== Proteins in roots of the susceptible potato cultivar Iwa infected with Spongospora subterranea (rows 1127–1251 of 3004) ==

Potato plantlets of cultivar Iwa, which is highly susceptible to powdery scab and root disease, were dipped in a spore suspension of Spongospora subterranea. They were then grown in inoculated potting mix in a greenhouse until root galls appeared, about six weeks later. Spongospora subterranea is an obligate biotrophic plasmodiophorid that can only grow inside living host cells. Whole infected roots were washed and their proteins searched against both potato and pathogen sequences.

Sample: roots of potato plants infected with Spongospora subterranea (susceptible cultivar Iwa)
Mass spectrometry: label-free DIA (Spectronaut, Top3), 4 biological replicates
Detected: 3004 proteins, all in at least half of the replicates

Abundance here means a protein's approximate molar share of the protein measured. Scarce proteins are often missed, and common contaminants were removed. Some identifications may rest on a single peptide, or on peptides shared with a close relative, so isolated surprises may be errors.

rank,gene or accession,protein,organism,amount (%)
1127,A0A0H5R568,Proteasome subunit alpha type,Spongospora subterranea,0.022
1128,M1C115,GrpE protein homolog,Solanum tuberosum,0.022
1129,atpA,"ATP synthase subunit alpha, chloroplastic",Solanum tuberosum,0.022
1130,LOC102598915,Thioredoxin reductase,Solanum tuberosum,0.022
1131,M1A3I7,Progesterone 5 beta-reductase,Solanum tuberosum,0.022
1132,M1BV78,Peptidylprolyl isomerase,Solanum tuberosum,0.022
1133,LOC102603202,Pto-interacting protein 1,Solanum tuberosum,0.022
1134,M0ZHB0,Alpha-MPP,Solanum tuberosum,0.022
1135,LOC102606101,Glycosyltransferase,Solanum tuberosum,0.022
1136,LOC102584580,Transcription regulator,Solanum tuberosum,0.022
1137,LOC102588892,E2 ubiquitin-conjugating enzyme,Solanum tuberosum,0.022
1138,M1A1B4,Beta-galactosidase,Solanum tuberosum,0.022
1139,LOC102599106,Thioredoxin H-type 2,Solanum tuberosum,0.022
1140,M1B069,Tom,Solanum tuberosum,0.022
1141,LOC102600295,Sm protein F,Solanum tuberosum,0.022
1142,LOC102586209,Protein yrdA,Solanum tuberosum,0.022
1143,LOC102590090,GLABRA2 expression modulator,Solanum tuberosum,0.022
1144,LOC102605731,Major latex,Solanum tuberosum,0.022
1145,P32811,"Alpha-glucan phosphorylase, H isozyme",Solanum tuberosum,0.022
1146,LOC107063518,Peroxidase,Solanum tuberosum,0.022
1147,M1CFF8,Phytocyanin domain-containing protein,Solanum tuberosum,0.022
1148,LOC102599354,Serine hydroxymethyltransferase,Solanum tuberosum,0.022
1149,LOC102605017,Lactoylglutathione lyase,Solanum tuberosum,0.022
1150,RROP1,Apyrase,Solanum tuberosum,0.022
1151,LOC102580672,Serine/threonine-protein phosphatase,Solanum tuberosum,0.022
1152,LOC102577556,Reticulon-like protein,Solanum tuberosum,0.022
1153,LOC102589835,DEAD-box ATP-dependent RNA helicase 56,Solanum tuberosum,0.022
1154,M1B4S3,Cleavage and polyadenylation specificity factor 5,Solanum tuberosum,0.022
1155,LOC102584171,26S proteasome subunit S9,Solanum tuberosum,0.022
1156,LOC102585483,Pectinesterase,Solanum tuberosum,0.022
1157,LOC102582456,L-gulonolactone oxidase,Solanum tuberosum,0.022
1158,LOC102583713,ATSUG1,Solanum tuberosum,0.022
1159,M1CRF1,Histidinol dehydrogenase,Solanum tuberosum,0.022
1160,LOC102586271,Malate dehydrogenase,Solanum tuberosum,0.022
1161,M1AJM2,Clathrin coat assembly,Solanum tuberosum,0.022
1162,Q6SR53,Polyubiquitin 2,Spongospora subterranea,0.021
1163,LOC102592326,Eukaryotic translation initiation factor 3 subunit J,Solanum tuberosum,0.021
1164,LOC102593589,Water channel protein,Solanum tuberosum,0.021
1165,LOC102585666,Protein disulfide-isomerase,Solanum tuberosum,0.021
1166,LOC102589450,Proteasome subunit alpha type,Solanum tuberosum,0.021
1167,A0A0H5QNE0,Nucleoside diphosphate kinase,Spongospora subterranea,0.021
1168,M1BFJ5,Ripening regulated protein,Solanum tuberosum,0.021
1169,LOC102592480,Nb cell deth marker,Solanum tuberosum,0.021
1170,LOC102604154,Cysteine synthase,Solanum tuberosum,0.021
1171,LOC102583071,Hypersensitive-induced reaction protein,Solanum tuberosum,0.021
1172,LOC102604021,AGO4-2,Solanum tuberosum,0.021
1173,LOC102599558,L-galactose dehydrogenase,Solanum tuberosum,0.021
1174,LOC102579119,Protein phosphatase 2c,Solanum tuberosum,0.021
1175,LOC102590160,"ATP synthase epsilon chain, mitochondrial",Solanum tuberosum,0.021
1176,LOC102578754,T-complex protein 1 subunit gamma,Solanum tuberosum,0.021
1177,M0ZRE9,Phosphotransferase,Solanum tuberosum,0.021
1178,LOC102601445,Galactose oxidase,Solanum tuberosum,0.021
1179,LOC102579301,Acetyltransferase component of pyruvate dehydrogenase complex,Solanum tuberosum,0.021
1180,M1BA27,High mobility group protein,Solanum tuberosum,0.021
1181,LOC102600260,Prefoldin subunit,Solanum tuberosum,0.021
1182,LOC102601486,"Triosephosphate isomerase, chloroplastic",Solanum tuberosum,0.021
1183,M1CN19,Uroporphyrinogen decarboxylase,Solanum tuberosum,0.021
1184,LOC102577751,"Rubisco subunit binding-protein beta subunit, rubb",Solanum tuberosum,0.021
1185,M1C4H8,Cysteine synthase,Solanum tuberosum,0.021
1186,LOC102604558,GRIP and coiled-coil domain-containing protein,Solanum tuberosum,0.021
1187,LOC102605702,Germin-like protein,Solanum tuberosum,0.021
1188,LOC102600094,NAD-dependent epimerase/dehydratase,Solanum tuberosum,0.021
1189,LOC102578706,3-ketoacyl CoA thiolase 2,Solanum tuberosum,0.021
1190,M0ZP01,Phosphoglucomutase,Solanum tuberosum,0.021
1191,LOC102604001,Alpha-glucosidase,Solanum tuberosum,0.021
1192,M1D578,Peroxidase,Solanum tuberosum,0.021
1193,P80269,"NADH dehydrogenase [ubiquinone] iron-sulfur protein 8, mitochondrial",Solanum tuberosum,0.021
1194,LOC102583349,Phospholipase A2,Solanum tuberosum,0.021
1195,LOC102592243,RNA-binding protein RZ-1,Solanum tuberosum,0.021
1196,LOC102598224,Aldehyde oxidase,Solanum tuberosum,0.021
1197,LOC102591977,Heat shock protein,Solanum tuberosum,0.021
1198,LOC102598838,Germin-like protein,Solanum tuberosum,0.021
1199,LOC102603089,Prolyl-tRNA synthetase,Solanum tuberosum,0.021
1200,M1CQM8,Beta-fructofuranosidase,Solanum tuberosum,0.021
1201,EIF6,Eukaryotic translation initiation factor 6,Solanum tuberosum,0.021
1202,M0ZPP3,Pectinesterase,Solanum tuberosum,0.021
1203,M0ZZL1,Xaa-Pro aminopeptidase 2,Solanum tuberosum,0.021
1204,LOC102578766,3-oxoacyl-[acyl-carrier-protein] reductase,Solanum tuberosum,0.021
1205,LOC102588016,Multicopper oxidase,Solanum tuberosum,0.021
1206,LOC102596235,Indole-3-glycerol-phosphate synthase,Solanum tuberosum,0.021
1207,LOC102604487,Serine carboxypeptidase-like enzyme,Solanum tuberosum,0.021
1208,M0ZPL8,Rhamnogalacturonan endolyase,Solanum tuberosum,0.021
1209,LOC102594404,Vacuolar sorting receptor protein PV72,Solanum tuberosum,0.021
1210,M1BGH8,S-locus-specific glycoprotein,Solanum tuberosum,0.021
1211,LOC102606377,Thioredoxin,Solanum tuberosum,0.021
1212,LOC107061632,Anthocyanidine rhamnosyl-transferase,Solanum tuberosum,0.02
1213,B13G_11,"Glucan endo-1,3-beta-D-glucosidase",Solanum tuberosum,0.02
1214,LOC102606313,Carboxypeptidase,Solanum tuberosum,0.02
1215,LOC102605795,Heterogeneous nuclear ribonucleoprotein A1,Solanum tuberosum,0.02
1216,LOC102590543,Isoflavone reductase homolog,Solanum tuberosum,0.02
1217,LOC102584747,Purple acid phosphatase,Solanum tuberosum,0.02
1218,LOC102591255,UBX domain-containing protein,Solanum tuberosum,0.02
1219,LOC102581005,Alpha-glucosidase,Solanum tuberosum,0.02
1220,A0A0H5RJI7,Uncharacterized protein,Spongospora subterranea,0.02
1221,A0A0H5R6W3,GST C-terminal domain-containing protein,Spongospora subterranea,0.02
1222,LOC102577575,Sucrose synthase,Solanum tuberosum,0.02
1223,LOC102595083,Stem-specific protein TSJT1,Solanum tuberosum,0.02
1224,M0ZQ93,Protein pim1,Solanum tuberosum,0.02
1225,LOC102602484,Beta-ketoacyl-[acyl-carrier-protein] synthase I,Solanum tuberosum,0.02
1226,M1BPD9,Biotin-containing subunit of methylcrotonyl-CoA carboxylase,Solanum tuberosum,0.02
1227,A0A0H5R3T9,Large ribosomal subunit protein eL22,Spongospora subterranea,0.02
1228,LOC102595669,Cinnamyl alcohol dehydrogenase,Solanum tuberosum,0.02
1229,LOC102603990,UMP-CMP kinase,Solanum tuberosum,0.02
1230,LOC102586072,Cell wall protein TIR4,Solanum tuberosum,0.02
1231,M1C5L2,Ubiquitin,Solanum tuberosum,0.02
1232,LOC102601652,Glutathione transferase,Solanum tuberosum,0.02
1233,LOC102600390,Peroxidase,Solanum tuberosum,0.02
1234,LOC102579381,Subtilisin-like protease preproenzyme,Solanum tuberosum,0.02
1235,LOC102591020,Small rubber particle protein,Solanum tuberosum,0.02
1236,LOC102603033,NAD-dependent isocitrate dehydrogenase,Solanum tuberosum,0.02
1237,M1BR03,Indigoidine synthase A family protein,Solanum tuberosum,0.02
1238,LOC102596301,Aspartate-semialdehyde dehydrogenase,Solanum tuberosum,0.02
1239,K7WU45,Fructokinase 3,Solanum tuberosum,0.02
1240,M1D6N3,Short chain dehydrogenase,Solanum tuberosum,0.02
1241,LOC102582349,"Succinate dehydrogenase subunit 6, mitochondrial",Solanum tuberosum,0.02
1242,LOC102588001,Uncharacterized protein,Solanum tuberosum,0.02
1243,LOC102603745,DNA-damage inducible protein ddi1,Solanum tuberosum,0.02
1244,LOC102594048,Protein kinase CK2 alpha subunit,Solanum tuberosum,0.02
1245,LOC102577600,Erg-1,Solanum tuberosum,0.02
1246,LOC102586797,Lrr receptor protein kinase,Solanum tuberosum,0.02
1247,M1ACZ6,"Alpha-1,4 glucan phosphorylase",Solanum tuberosum,0.02
1248,LOC102591337,Cysteine proteinase inhibitor,Solanum tuberosum,0.02
1249,M1ARC8,Oxysterol-binding protein,Solanum tuberosum,0.02
1250,A0A0H5RJV1,Glutathione reductase,Spongospora subterranea,0.02
1251,M0ZHK1,U2 snRNP auxiliary factor large subunit,Solanum tuberosum,0.02